## Cd46 (Membrane cofactor protein) in Mus musculus

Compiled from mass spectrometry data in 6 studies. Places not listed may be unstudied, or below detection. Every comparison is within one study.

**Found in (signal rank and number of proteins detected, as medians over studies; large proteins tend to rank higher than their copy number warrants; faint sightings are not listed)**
sperm	no. 710 of 4200 (3 studies, 280 to 1300)
testis	no. 3600 of 6800 (2 studies, 3300 to 4000)

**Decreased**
sperm from the cauda epididymis of 8-week-old male mice; Tmem232 knockout vs wild type: 2.9× (n=3)
testes of adult mice; Mov10l1 conditional knockout vs littermate control: quantified only in Control (n=5)